## Sus scrofa XP_020932303.1 threonine--tRNA ligase, cytoplasmic

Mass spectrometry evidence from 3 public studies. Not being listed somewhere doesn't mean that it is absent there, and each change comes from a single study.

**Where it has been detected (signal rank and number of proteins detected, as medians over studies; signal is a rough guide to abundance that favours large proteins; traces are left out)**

* muscle satellite cells — no. 420 of 2700 (1 study)
* skeletal muscle (upper arm) — no. 890 of 1600 (1 study)
* skeletal muscle — no. 950 of 1800 (2 studies, 940 to 950)
* skeletal muscle (thigh) — no. 1100 of 1700 (1 study)